# Dusk versus dawn polar metabolites by HILIC negative mode in North Pacific Subtropical Gyre surface plankton

Surface microbial plankton at 15 m in the North Pacific Subtropical Gyre was filtered every four hours over eight days, and polar metabolites were measured by targeted negative-mode HILIC mass spectrometry. This comparison sets samples taken at 18:00 against samples taken at 06:00. Photosynthetic microbes build up carbon stores during the day and draw them down at night.

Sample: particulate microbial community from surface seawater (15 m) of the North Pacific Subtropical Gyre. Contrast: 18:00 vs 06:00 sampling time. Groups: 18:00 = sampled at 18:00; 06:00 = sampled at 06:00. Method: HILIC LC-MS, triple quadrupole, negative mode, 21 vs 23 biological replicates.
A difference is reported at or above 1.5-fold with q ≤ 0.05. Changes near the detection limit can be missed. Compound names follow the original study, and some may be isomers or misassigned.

Of 21 compounds compared, 6 were higher and none lower in “18:00” than in “06:00”.

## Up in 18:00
compound	fold	replicates agreeing
Trehalose	16×	21/21
Gluconic acid	2.9×	20/21
2,3-Dihydroxypropane-1-sulfonate	2.8×	21/21
Sucrose	2.5×	20/21
UDP-glucose	2.5×	20/21
Ribose 5-phosphate	2.4×	21/21

Trehalose shows by far the largest increase at dusk. This disaccharide is thought to serve as a daytime carbon store in the nitrogen-fixing cyanobacterium Crocosphaera, which uses it to fuel nitrogen fixation overnight. Sucrose, UDP-glucose, ribose 5-phosphate, gluconic acid and the algal sulfonate DHPS also rise, consistent with sugar and nucleotide synthesis driven by photosynthesis.